== rngo AT13091p, Drosophila melanogaster ==

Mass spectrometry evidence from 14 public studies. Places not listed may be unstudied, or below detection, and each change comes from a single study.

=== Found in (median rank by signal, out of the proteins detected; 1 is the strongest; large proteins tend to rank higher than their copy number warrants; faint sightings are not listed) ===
* whole body [rank 830 of 4900 (2 studies, 510 to 1100)]
* prepupa [rank 1000 of 6900 (1 study)]
* S2R+ cells [rank 850 of 4200 (1 study)]
* testis [rank 1000 of 5700 (1 study)]
* larva [rank 1200 of 5100 (2 studies, 1000 to 1500)]
* S2 cells (Drosophila melanogaster with Cricket paralysis virus) [rank 740 of 1400 (1 study)]
* S2 cells [rank 740 of 1400 (1 study)]
* midgut [rank 1200 of 2400 (1 study)]
* embryo [rank 1000 of 1600 (1 study)]
* head [rank 2400 of 5300 (3 studies, 2000 to 2500)]

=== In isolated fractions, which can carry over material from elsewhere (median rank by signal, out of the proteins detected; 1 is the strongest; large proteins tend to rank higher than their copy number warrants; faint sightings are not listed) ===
* L2-4 cells, cytoplasm [rank 740 of 3300 (1 study)]

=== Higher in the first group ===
* P. entomophila infection (6 h) vs uninfected, in dissected guts of adult male Drosophila melanogaster: 1.8-fold (n=5)
* P. entomophila infection (16 h) vs uninfected, in dissected guts of adult male Drosophila melanogaster: 2.3-fold (n=5)
* P. entomophila infection (16 h) vs uninfected, in dissected guts of adult female Drosophila melanogaster: 2.1-fold (n=5)

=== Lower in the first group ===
* salm knockdown vs wild type, in indirect flight muscles of adult Drosophila melanogaster: 1.5-fold (n=2)